**Homo sapiens CCDC25 – Coiled-coil domain-containing protein 25 (entries 1 to 277 of 554)**

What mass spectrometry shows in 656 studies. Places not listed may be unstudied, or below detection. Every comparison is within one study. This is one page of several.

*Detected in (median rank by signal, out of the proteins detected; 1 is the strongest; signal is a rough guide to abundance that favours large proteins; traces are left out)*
• lung microvascular endothelial cells; rank 490 of 4600 (1 study)
• giant cell tumor of bone cells; rank 860 of 7000 (1 study)
• cultured adipocytes; rank 840 of 6000 (1 study)
• renal proximal tubular epithelial cells (Homo sapiens with BK polyomavirus); rank 970 of 7500 (1 study)
• renal proximal tubular epithelial cells; rank 1000 of 7500 (1 study)
• blood serum; rank 460 of 1300 (1 study)
• KM12L4a cells; rank 980 of 5600 (1 study)
• A375R cells; rank 1000 of 5600 (1 study)
• SK-N-SH cells (Homo sapiens with Severe acute respiratory syndrome coronavirus 2); rank 960 of 4600 (1 study)
• colon cancer cells; rank 1100 of 6100 (1 study)
• MEL202 R625G-DEG cells; rank 1300 of 7900 (1 study)
• urothelial cells (Homo sapiens with BK polyomavirus); rank 1300 of 7500 (1 study)
• iPSC-derived neuronal cells; rank 1400 of 7600 (1 study)
• urothelial cells; rank 1400 of 7500 (1 study)
• BT-549 cells; rank 1400 of 7000 (3 studies, 840 to 1600)
• mammary epithelial and breast cancer cell lines; rank 1100 of 4300 (1 study)
• osteosarcoma cells; rank 1400 of 7100 (1 study)
• 2-cell embryo; rank 1400 of 6100 (1 study)
• skin-derived mast cells; rank 1100 of 4100 (1 study)
• bone marrow mesenchymal stem cells; rank 1500 of 7100 (1 study)
• osteoblasts; rank 1500 of 7100 (1 study)
• cancer cell lines; rank 1500 of 6900 (2 studies, 1300 to 1800)
• foreskin fibroblasts; rank 1600 of 7200 (1 study)
• U1 cells (Homo sapiens with Human immunodeficiency virus 1); rank 1500 of 6400 (1 study)
• stem cell-derived islets; rank 1300 of 4700 (1 study)
• THP-1 macrophages; rank 1400 of 5500 (5 studies, 1000 to 2800)
• SK-MEL-239 cells; rank 1300 of 4700 (1 study)
• lymphoma cell lines; rank 1800 of 9100 (1 study)
• endothelial colony forming cells; rank 1800 of 8300 (1 study)
• A431 cells; rank 1500 of 6200 (4 studies, 880 to 4900)
• KM12SM cells; rank 1600 of 6700 (1 study)
• RC-K8 cells; rank 1800 of 7800 (1 study)
• bone marrow plasma cells; rank 1300 of 4400 (2 studies, 230 to 2400)
• stem cell-derived cerebral organoids; rank 1600 of 5600 (1 study)
• AsPC-1 cells; rank 1800 of 6700 (1 study)
• glioblastoma cells; rank 1900 of 7200 (3 studies, 1800 to 6000)
• telencephalic organoids; rank 1700 of 5900 (1 study)
• 1BR3-hTERT cells; rank 1900 of 7400 (1 study)
• blood platelets; rank 1400 of 4100 (1 study)
• MOLT-4 cells; rank 1700 of 5600 (2 studies)
• imBMEP-A cells; rank 1300 of 3500 (1 study)
• T-ALL cells; rank 2000 of 7500 (1 study)
• nasal mucosa; rank 1500 of 4000 (1 study)
• hematopoietic stem cells; rank 1400 of 3500 (1 study)
• LNCaP AI cells; rank 2000 of 6700 (1 study)
• 1321N1 cells; rank 2500 of 11000 (1 study)
• iPSC-derived astrocytes (Homo sapiens with JC polyomavirus); rank 2100 of 7600 (1 study)
• pelvis bone marrow; rank 1800 of 5500 (1 study)
• tumor interstitial fluid; rank 1200 of 2200 (1 study)
• U937 cells; rank 1900 of 5800 (5 studies, 1700 to 2600)
• tear fluid; rank 1400 of 3200 (2 studies, 1300 to 1500)
• Ramos cells; rank 1800 of 5500 (4 studies, 1600 to 1900)
• MO3.13 cells; rank 1100 of 2000 (1 study)
• A549 cells (Homo sapiens with Severe acute respiratory syndrome coronavirus 2); rank 1900 of 6000 (2 studies, 1500 to 2400)
• HMy2.C1R cells; rank 2200 of 7700 (1 study)
• colorectal cancer organoids; rank 2000 of 6200 (3 studies, 1800 to 2100)
• germinal vesicle oocytes; rank 2000 of 6000 (1 study)
• neuroblastoma cells; rank 1600 of 3800 (1 study)
• mobilized peripheral blood CD34+ cells; rank 2300 of 8300 (1 study)
• internal thoracic artery endothelial cells; rank 1400 of 3000 (1 study)
• A549 cells (Homo sapiens with Simian adenovirus Y25 with Severe acute respiratory syndrome coronavirus 2); rank 2100 of 6400 (1 study)
• dermal microvascular endothelial cells; rank 2100 of 6500 (1 study)
• HFFF2 cells; rank 2100 of 6700 (1 study)
• mesenchymal stem cells; rank 2200 of 6900 (2 studies, 1600 to 2800)
• OCI cells; rank 1400 of 2900 (1 study)
• SEM cells; rank 2400 of 8100 (1 study)
• SK-MEL-147 cells; rank 2400 of 8000 (1 study)
• carotid atherosclerotic plaque; rank 1800 of 4400 (1 study)
• OV81.2 cells; rank 2300 of 7200 (1 study)
• QBI-293 cells; rank 2300 of 7000 (1 study)
• NCI-H1975 cells; rank 2400 of 7900 (1 study)
• aortic smooth muscle cells; rank 2000 of 5300 (1 study)
• Jurkat cells; rank 2200 of 6500 (14 studies, middle half 1700 to 2400)
• HEL cells; rank 2000 of 5500 (1 study)
• pancreatic islets; rank 1900 of 4700 (1 study)
• A549 cells; rank 2300 of 6900 (21 studies, middle half 2000 to 2700)
• SW620 cells; rank 2300 of 6700 (4 studies, 1700 to 3300)
• MDA-MB-468 cells; rank 2600 of 8800 (2 studies, 2000 to 3200)
• HEK293A cells; rank 1900 of 4400 (1 study)
• Huh7 cells (Homo sapiens with SARS coronavirus); rank 2300 of 6500 (1 study)
• A549 cells (Homo sapiens with Influenza A virus); rank 2400 of 7100 (4 studies, 1700 to 3300)
• HCA2 fibroblasts; rank 1300 of 2000 (1 study)
• NCH82 cells; rank 1400 of 2600 (1 study)
• NALM-6 cells; rank 2600 of 8100 (1 study)
• HEK293 Flp-In cells; rank 2600 of 8400 (1 study)
• endothelial cells; rank 1900 of 4300 (1 study)
• HaCaT cells; rank 2400 of 7100 (4 studies, 2200 to 4300)
• H9 embryonic stem cells; rank 1900 of 4600 (1 study)
• skin fibroblasts; rank 2500 of 7300 (2 studies, 1500 to 3500)
• HaCaT cells (Homo sapiens with Human alphaherpesvirus 1); rank 2200 of 5800 (1 study)
• naive pluripotent stem cells; rank 1900 of 4300 (1 study)
• MOLM-13 cells; rank 2600 of 7600 (2 studies, 2200 to 2900)
• T24 cells; rank 2600 of 7700 (2 studies, 2100 to 3100)
• primary hepatocytes; rank 2200 of 5400 (2 studies)
• 3D bone model; rank 1700 of 3300 (1 study)
• T47D cells; rank 2200 of 5600 (5 studies, 1800 to 3700)
• HPNE cells; rank 2100 of 4900 (1 study)
• SIG-M5 cells; rank 2300 of 5800 (1 study)
• OCI-AML3 cells; rank 2100 of 5200 (2 studies, 1600 to 2600)
• rectal cancer; rank 1900 of 4000 (1 study)
• KBM-7 cells; rank 2600 of 7500 (1 study)
• IMR-90 cells; rank 2600 of 7500 (1 study)
• oocytes; rank 1300 of 1900 (1 study)
• SW1990 cells; rank 2500 of 7000 (1 study)
• induced pluripotent stem cells; rank 2700 of 7900 (10 studies, middle half 2400 to 3100)
• SNU-387 cells; rank 2400 of 6300 (2 studies)
• aortic endothelial cells; rank 2400 of 6100 (2 studies, 1700 to 3000)
• HUVEC; rank 2600 of 7500 (4 studies, 1800 to 3000)
• brainstem; rank 1900 of 4000 (1 study)
• KM12C cells; rank 2500 of 6800 (1 study)
• HMC3 cells; rank 2800 of 8200 (1 study)
• pericytes (Homo sapiens with Human immunodeficiency virus 1 with Severe acute respiratory syndrome coronavirus 2); rank 2500 of 6500 (1 study)
• pericytes (Homo sapiens with Severe acute respiratory syndrome coronavirus 2); rank 2500 of 6500 (1 study)
• SKOV3-IP1 cells; rank 2500 of 6300 (1 study)
• HepaRG cells; rank 1500 of 2400 (1 study)
• subcutaneous adipose tissue; rank 2200 of 4800 (2 studies, 1600 to 2700)
• pericytes; rank 2500 of 6500 (1 study)
• T cells; rank 2000 of 4000 (5 studies, 1300 to 2400)
• BLM cells; rank 2800 of 7700 (1 study)
• SK-MEL-2 cells; rank 2600 of 6600 (1 study)
• esophagus; rank 2500 of 6000 (1 study)
• Ewing sarcoma xenograft tumors (Homo sapiens with Mus musculus); rank 2400 of 5600 (1 study)
• GAMG cells; rank 2700 of 7000 (2 studies, 2200 to 3100)
• THP-1 cells; rank 2500 of 6100 (6 studies, 2000 to 3900)
• EBC-1 cells; rank 2700 of 7100 (1 study)
• SD-1 cells; rank 2400 of 5700 (1 study)
• HAP1 cells; rank 2700 of 7100 (9 studies, middle half 2000 to 3100)
• OPM-2 cells; rank 2900 of 8100 (1 study)
• colon organoids; rank 2800 of 7500 (1 study)
• MRC-5 cells; rank 2200 of 4700 (2 studies, 1800 to 2600)
• HT-1080 cells; rank 2600 of 6600 (4 studies, 2200 to 2900)
• PL-21 cells; rank 2400 of 5700 (1 study)
• Calu-3 cells (Homo sapiens with Severe acute respiratory syndrome coronavirus 2); rank 2800 of 7400 (4 studies, 2000 to 4700)
• enteroids; rank 2600 of 6300 (1 study)
• liver endothelial cells; rank 3000 of 8400 (1 study)
• AC16 cells (Homo sapiens with Severe acute respiratory syndrome coronavirus 2); rank 2100 of 4400 (1 study)
• HLE-B3 cells; rank 2200 of 4600 (1 study)
• hTERT RPE-1 cells; rank 2900 of 7800 (2 studies, 2700 to 3000)
• MIA PaCa-2 cells; rank 2600 of 6100 (7 studies, 880 to 4600)
• iPSC-derived myoblasts; rank 2500 of 5700 (1 study)
• trophoblast stem cells; rank 2400 of 5200 (2 studies, 2200 to 2500)
• MEG-01 cells; rank 2800 of 7300 (2 studies, 2800 to 2900)
• LS180 cells; rank 3400 of 11000 (1 study)
• U-87 MG cells; rank 2900 of 7900 (2 studies, 2900 to 3000)
• Merkel cell carcinoma xenograft tumor (Homo sapiens with Mus musculus); rank 3400 of 11000 (1 study)
• memory T cells; rank 2500 of 5500 (1 study)
• SK-N-BE(2)-C cells; rank 2300 of 4700 (1 study)
• SUM159PT cells; rank 2500 of 5600 (5 studies, 1500 to 3600)
• platelets; rank 2000 of 3800 (2 studies, 1500 to 2500)
• A2780 cells; rank 2800 of 7300 (3 studies, 2500 to 3200)
• LP-1 cells; rank 3000 of 8100 (1 study)
• brain endothelial cells; rank 3100 of 8500 (1 study)
• H1299 cells; rank 2900 of 7500 (2 studies, 1800 to 3900)
• HEK293T cells (Homo sapiens with Severe acute respiratory syndrome coronavirus 2); rank 2400 of 5200 (1 study)
• SW480 cells; rank 2900 of 7400 (6 studies, 1800 to 3700)
• tumor pericytes; rank 2500 of 5600 (1 study)
• cholangiocytes; rank 2900 of 7500 (1 study)
• Huh7 cells (Homo sapiens with MERS coronavirus); rank 2800 of 6900 (1 study)
• MV4-11 cells; rank 2700 of 6300 (6 studies, 2300 to 3000)
• Huh7 cells; rank 2900 of 7600 (7 studies, 1300 to 4700)
• SK-N-BE(2) cells; rank 2700 of 6600 (2 studies, 2700 to 2800)
• leukemic stem/progenitor cells; rank 3000 of 7800 (1 study)
• RKO cells; rank 2800 of 7000 (5 studies, 1500 to 3700)
• cardiac endothelial cells; rank 3100 of 8400 (1 study)
• LS1034 cells; rank 3000 of 7900 (1 study)
• neural progenitor cells; rank 2900 of 7300 (3 studies, 2100 to 3100)
• A549 cells (Homo sapiens with Influenza B virus); rank 2500 of 5300 (1 study)
• embryonic stem cells; rank 2900 of 7200 (5 studies, 1000 to 3700)
• articular chondrocytes; rank 2900 of 7200 (1 study)
• hepatocytes; rank 2100 of 3700 (2 studies)
• SNU-C5 cells (Homo sapiens with Escherichia coli); rank 3300 of 9100 (1 study)
• A375 cells; rank 2700 of 6200 (10 studies, middle half 2300 to 2700)
• OCI-Ly1 cells; rank 3100 of 7900 (1 study)
• iPSC-derived microglia; rank 2800 of 6700 (2 studies, 2600 to 3000)
• ARPE-19 cells; rank 2800 of 6600 (2 studies, 2500 to 3100)
• Hs 578T cells; rank 2600 of 5500 (1 study)
• prostate cancer cells; rank 3400 of 9600 (1 study)
• T2 cells; rank 2400 of 4700 (1 study)
• MM.1S cells; rank 2700 of 5900 (7 studies, 1100 to 4300)
• MRC-5 cells (Homo sapiens with Simian adenovirus Y25 with Severe acute respiratory syndrome coronavirus 2); rank 2700 of 5900 (1 study)
• RPE1 cells; rank 2500 of 5100 (2 studies, 2000 to 3000)
• RD cells; rank 3100 of 7700 (2 studies, 2700 to 3400)
• HCT116 cells; rank 2700 of 6000 (23 studies, middle half 2200 to 3400)
• lentoid bodies; rank 3300 of 8700 (1 study)
• melanoma; rank 3000 of 7400 (2 studies, 2400 to 3600)
• Ishikawa cells; rank 2600 of 5400 (2 studies, 2400 to 2700)
• HFFF-TERT fibroblasts; rank 2900 of 6900 (2 studies, 2300 to 3500)
• HEK293 cells; rank 2900 of 6700 (34 studies, middle half 2200 to 3300)
• A673 cells; rank 2800 of 6300 (1 study)
• ovarian tumor; rank 3000 of 7300 (3 studies, 2500 to 4300)
• THP-1 cells (Homo sapiens with Semliki Forest virus); rank 2500 of 4900 (1 study)
• glioma stem cells; rank 3300 of 8500 (2 studies, 2500 to 4000)
• lung endothelial cells; rank 3300 of 8500 (1 study)
• myotubes; rank 2500 of 4800 (1 study)
• midbrain organoids; rank 2800 of 6300 (1 study)
• SNU-C5 cells; rank 3200 of 8000 (1 study)
• hepatocyte spheroids; rank 2200 of 3700 (1 study)
• ME-1 cells; rank 2700 of 5800 (1 study)
• hESC-derived organoids; rank 3000 of 7200 (1 study)
• double-positive cells; rank 2700 of 5800 (1 study)
• HCC1937 cells; rank 2300 of 4100 (1 study)
• limbal epithelial stem cells; rank 2300 of 4100 (1 study)
• LM2 cells; rank 3100 of 7400 (1 study)
• SH-SY5Y cells; rank 3100 of 7500 (11 studies, middle half 1900 to 3500)
• Caco-2 cells (Homo sapiens with Severe acute respiratory syndrome coronavirus 2); rank 2600 of 5200 (3 studies, 2500 to 4400)
• HK-2 cells (Homo sapiens with Severe acute respiratory syndrome coronavirus 2); rank 2400 of 4300 (1 study)
• metastatic pancreatic ductal adenocarcinoma tumor; rank 3000 of 7000 (1 study)
• placenta barrier model; rank 3000 of 7000 (1 study)
• U2OS cells; rank 2900 of 6700 (12 studies, middle half 2500 to 3500)
• HEK293T cells; rank 2900 of 6400 (24 studies, middle half 2400 to 3300)
• Ewing sarcoma cells; rank 3100 of 7300 (1 study)
• pancreatic tumor; rank 3300 of 8200 (2 studies, 2000 to 4600)
• Flp-In 293 cells; rank 3200 of 7700 (1 study)
• ALL-SIL cells; rank 2100 of 3300 (1 study)
• liver sinusoidal endothelial cells; rank 3000 of 6800 (1 study)
• bronchial epithelial cells; rank 2700 of 5500 (1 study)
• THP-1 macrophages (Homo sapiens with Vaccinia virus); rank 3100 of 7200 (1 study)
• pleura; rank 2700 of 5500 (1 study)
• HFFF-TERT fibroblasts (Homo sapiens with human cytomegalovirus); rank 2800 of 5800 (1 study)
• peripheral blood mononuclear cells; rank 2900 of 6100 (4 studies, 670 to 3000)
• 22Rv1 cells; rank 2800 of 6000 (5 studies, 1900 to 3200)
• cervical squamous cell carcinoma cells; rank 2900 of 6300 (1 study)
• kidney endothelial cells; rank 3400 of 8500 (1 study)
• neutrophils; rank 2600 of 5000 (1 study)
• coronary artery endothelial cells; rank 2300 of 3900 (2 studies, 1500 to 3100)
• BxPC-3 cells; rank 2100 of 3400 (1 study)
• jejunal enterocytes; rank 2900 of 6200 (1 study)
• diffuse intrinsic pontine glioma cells; rank 2300 of 3800 (1 study)
• liver; rank 2600 of 5100 (9 studies, middle half 2200 to 3200)
• HFFF-TERT fibroblasts (Homo sapiens with Vaccinia virus); rank 3100 of 6900 (2 studies, 2500 to 3600)
• Caco-2 cells; rank 2800 of 5700 (4 studies, 900 to 4400)
• mesangial cells; rank 3100 of 6800 (1 study)
• blood outgrowth endothelial cells; rank 3400 of 8300 (1 study)
• transplanted colon organoids; rank 3100 of 6700 (1 study)
• naive T cells; rank 2700 of 5400 (1 study)
• luminal progenitor cells; rank 2900 of 5800 (1 study)
• DAOY cells; rank 3100 of 7000 (1 study)
• kidney; rank 2800 of 5400 (2 studies, 1900 to 3600)
• colorectal tumor; rank 3800 of 10000 (1 study)
• colon; rank 2900 of 5800 (2 studies, 2400 to 3400)
• epidermis of skin equivalent; rank 2300 of 3700 (1 study)
• HepG2 cells; rank 3200 of 7400 (14 studies, middle half 2900 to 3700)
• dermal lymphatic endothelial cells; rank 2600 of 4600 (1 study)
• OECM-1 cells; rank 3100 of 6700 (1 study)
• EOL-1 cells; rank 2900 of 5900 (1 study)
• pancreas; rank 3000 of 6300 (2 studies, 2300 to 3700)
• DLD-1 cells; rank 3100 of 6600 (5 studies, 2200 to 4200)
• LNCaP cells; rank 3000 of 6400 (4 studies, 1200 to 3400)
• cartilage chondrocytes; rank 2100 of 3100 (1 study)
• dermal fibroblasts; rank 2900 of 5800 (6 studies, 1500 to 4100)
• LS174T cells; rank 2600 of 4700 (2 studies, 2200 to 3000)
• pancreatic stellate cells; rank 2500 of 4200 (1 study)
• fibroblasts (Homo sapiens with Murine respirovirus); rank 3200 of 7300 (1 study)
• SK-OV-3 cells; rank 2500 of 4400 (2 studies, 2000 to 3000)
• MOLT-16 cells; rank 2200 of 3400 (1 study)
• lung; rank 3600 of 8800 (3 studies, 2800 to 4400)
• NB1 cells; rank 3500 of 8300 (2 studies, 3100 to 3900)
• brain organoids (Homo sapiens with Oropouche virus); rank 2800 of 5200 (1 study)
• HCT-15 cells; rank 2900 of 5900 (2 studies, 2500 to 3300)
• VCaP cells; rank 3000 of 6300 (2 studies, 2700 to 3400)
• A549-ACE2 cells; rank 2900 of 5700 (3 studies, 2300 to 3500)
• SCC13 cells; rank 2500 of 4400 (1 study)
• HEL92.1.7 cells; rank 2900 of 5800 (1 study)
• HBEC3-KT cells; rank 2600 of 4600 (1 study)
• SW480 and SW620 cells; rank 2300 of 3700 (1 study)
• AMO-1 cells; rank 2400 of 3900 (2 studies, 1500 to 3400)
• NCI-H2030 cells; rank 2900 of 5600 (2 studies, 2600 to 3200)
• MM6 cells; rank 3000 of 5900 (1 study)
• iPSC-derived dopaminergic neurons; rank 3600 of 8800 (1 study)
• KM12 cells; rank 2900 of 5500 (2 studies, 2100 to 3700)
• RS4;11 cells; rank 3000 of 5800 (1 study)
• cultured cancer cells; rank 3500 of 8300 (1 study)
• kidney tubular epithelial cells; rank 3700 of 9200 (1 study)
• SET-2 cells; rank 3000 of 5900 (1 study)
• A549-hACE2 cells (Homo sapiens with Severe acute respiratory syndrome coronavirus 2); rank 3200 of 6700 (1 study)
• KMS-34 cells; rank 2700 of 4700 (1 study)
• cerebral organoids; rank 3300 of 7200 (4 studies, 1800 to 4000)